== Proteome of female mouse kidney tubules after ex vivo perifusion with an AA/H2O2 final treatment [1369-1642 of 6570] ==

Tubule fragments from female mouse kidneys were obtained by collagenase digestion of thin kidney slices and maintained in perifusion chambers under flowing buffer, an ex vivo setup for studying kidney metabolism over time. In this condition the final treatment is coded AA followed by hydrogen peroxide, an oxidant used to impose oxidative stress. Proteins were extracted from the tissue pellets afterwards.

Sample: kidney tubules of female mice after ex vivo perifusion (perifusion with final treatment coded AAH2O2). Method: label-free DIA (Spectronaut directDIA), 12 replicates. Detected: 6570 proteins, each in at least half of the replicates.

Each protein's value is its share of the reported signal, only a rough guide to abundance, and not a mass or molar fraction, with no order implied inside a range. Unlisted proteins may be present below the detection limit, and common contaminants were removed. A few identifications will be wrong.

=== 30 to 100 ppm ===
- Acaa1b
- Acad10
- Acmsd
- Acot12
- Acss3
- Acyp2
- Adss2
- Agpat3
- Ahnak
- Ankhd1
- Anks4b
- Ap1m1
- Apeh
- Apoa1
- Aqp2
- Armc10
- Arpc5l
- Arpp19
- Arrb1
- Asah2
- Atp2b4
- Atp6v0a1
- Atp9a
- Atpaf1
- Bcam
- Cab39
- Calml4
- Camk2d
- Cavin1
- Ccz1
- Cdh1
- Cdv3
- Ces2c
- Cfl1
- Cfl2
- Chmp1b2
- Cluh
- Cnpy2
- Cobll1
- Col4a3
- Copb1
- Copb2
- Cops2
- Cops4
- Cops6
- Coq5
- Cox7a2l
- Cpq
- Crot
- Crym
- Cst3
- Ctsb
- Cyp2d9
- Cyp4a12a
- Dctn3
- Dhx29
- Dnajb11
- Dnajc13
- Efr3a
- Eif3d
- Eif3i
- Eif4e
- Eif4g2
- Emc7
- Enpp3
- Epb41l1
- Eps15l1
- Ergic1
- Ethe1
- Fabp1
- FAM120A
- Fam210b
- Fggy
- Flot2
- Fmo4
- Fxr1
- G3bp2
- Galk1
- Galnt11
- Galt
- Gar1
- Gars1
- Gcsh
- Gdi2
- Gfer
- Glb1l
- Gmps
- Gnai1
- Gns
- Golga2
- Gorasp2
- Grb2
- Hdhd2
- Hexb
- Hint2
- Hm13
- Hmga1
- Hmgb2
- Hnrnpab
- Hnrnpl
- Hnrnpr
- Hpcal1
- Hras
- Hsd17b11
- Hspa1b/Hspa1a
- Iars1
- Ide
- Isoc2a
- Itpr1
- Kars1
- Klc4
- Krt7
- Lad1
- Lama1
- Letmd1
- Lrrc59
- Lsm6
- Mal2
- Man2b1
- Manba
- Manf
- Map2k1
- Map4
- Mapk1
- Mapre1
- Mapre3
- Mat2b
- Mavs
- Mcat
- Mcee
- Mesd
- Metap2
- Mien1
- Mocs3
- Mogs
- Mrpl10
- Mrpl15
- Mrpl19
- Mrpl37
- Mrpl38
- Mrpl43
- Mrps10
- Mrps12
- Mrps15
- Mrps23
- Mrps30
- Mrps33
- Mrps35
- Mrps7
- Mtap
- Mtg1
- Mthfsl
- Mtnd1
- Mvp
- Mylk
- Myo5b
- Naprt
- Nars1
- Nat8
- Nceh1
- Nif3l1
- Nipsnap3b
- Nln
- Npepl1
- Nt5c3a
- Nucks1
- Nudt4
- Nutf2
- Pbld1
- Pck2
- Pcyt2
- Pdk3
- Pex11a
- Pfdn5
- Pfn2
- Pgrmc2
- Phactr1
- Pls1
- Pnpo
- Poldip2
- Ppcs
- Ppm1a
- Preb
- Prpf8
- Prps1l1
- Prps2
- Psma6
- Psmb2
- Psmb3
- Psmd1
- Psmd3
- Psme2
- Ptges
- Puf60
- Pxn
- Pycr3
- Pygb
- Rab35
- Rab5a
- Ralb
- Reg3b
- Rexo2
- Rhot1
- Rhot2
- Rmdn3
- Rnh1
- Rps21
- Rps28
- Rras2
- Rsu1
- Rufy3
- Sarnp
- Sbds
- Scamp2
- Sccpdh
- Scfd1
- Sec24c
- Sephs1
- Septin11
- Septin7
- Serbp1
- Serpinb1a
- Sgk2
- Sgta
- Shprh
- Sigirr
- Slc23a1
- Slc25a51
- Slc26a1
- Slc2a2
- Slc44a2
- Slc44a4
- Slc6a18
- Slc6a20b
- Slc6a6
- Slc8a1
- Slirp
- Snrpa1
- Snx12
- Spta1
- Srsf5
- Srsf6
- Stard10
- Tango2
- Timm21
- Timm50
- Tln2
- Tmbim6
- Tmem11
- Tmem126b
- Tmem135
- Tmem254
- Tmem30a
- Tmem65
- Tom1l2
- Tpcn1
- Tpd52l2
- Tsg101
- Ttc36
- Txndc5
- Uba2
- Ube2d3/Ube2d2
- Uggt1
- Ugt2b34
- Umps
- Ush1c
- Vars1
- Vdac3
- Vps25
- Yars1
- Yars2
- Ybx1
- Yme1l1
- Zzef1